== Anti-FLAG pull-down of tagged KANSL3 from human THP1 cells ==

KANSL3 belongs to the NSL complex, which partners with the acetyltransferase KAT8 to acetylate histone H4 at promoters of housekeeping genes. FLAG-tagged KANSL3 was immunoprecipitated from the human acute monocytic leukemia line THP1. The comparison is with the same anti-FLAG procedure applied to untagged parental THP1 cells, which captures background binders. Proteins were quantified by TMTpro labelling.

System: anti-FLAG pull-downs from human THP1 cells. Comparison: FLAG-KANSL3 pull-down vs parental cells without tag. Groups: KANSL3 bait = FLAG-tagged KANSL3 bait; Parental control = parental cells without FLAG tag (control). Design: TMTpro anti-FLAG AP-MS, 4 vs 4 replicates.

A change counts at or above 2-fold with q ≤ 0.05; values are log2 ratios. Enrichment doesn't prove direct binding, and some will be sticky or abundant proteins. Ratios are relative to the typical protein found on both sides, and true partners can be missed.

Of 425 proteins compared, 19 were enriched.

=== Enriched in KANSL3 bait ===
PHD finger protein 20-like protein 1 (PHF20L1): +15.2; KAT8 regulatory NSL complex subunit 3 (KANSL3): +8.0; Host cell factor 1 (HCFC1): +6.6; Microspherule protein 1 (MCRS1): +6.1; WD repeat-containing protein 5 (WDR5): +5.4; KAT8 regulatory NSL complex subunit 1 (KANSL1): +5.2; UDP-N-acetylglucosamine--peptide N-acetylglucosaminyltransferase 110 kDa subunit (OGT): +4.5; PHD finger protein 20 (PHF20): +4.4; KAT8 regulatory NSL complex subunit 2 (KANSL2): +2.3; Protein phosphatase 1G (PPM1G): +1.7; Endoplasmic reticulum chaperone BiP (HSPA5): +1.7; Stress-70 protein, mitochondrial (HSPA9): +1.3.
Protein disulfide-isomerase (P4HB): +1.2; Calreticulin (CALR): +1.2; Prolyl 4-hydroxylase subunit alpha-1 (P4HA1): +1.2; Myeloid cell nuclear differentiation antigen (MNDA): +1.1; Protein deacetylase HDAC6 (HDAC6): +1.1; Heat shock protein HSP 90-alpha (HSP90AA1): +1.0; Heat shock cognate 71 kDa protein (HSPA8): +1.0.

Besides the bait, KANSL3 recovers NSL subunits (KANSL1, KANSL2, MCRS1, WDR5, PHF20, PHF20L1), as well as HCFC1 and OGT; KAT8 itself is not among the enriched proteins. Molecular chaperones such as HSPA5, HSPA8, HSPA9 and HSP90AA1 are enriched only two- to threefold and are common background in affinity purifications. The very large fold for PHF20L1 arises because the untagged control gives almost no signal.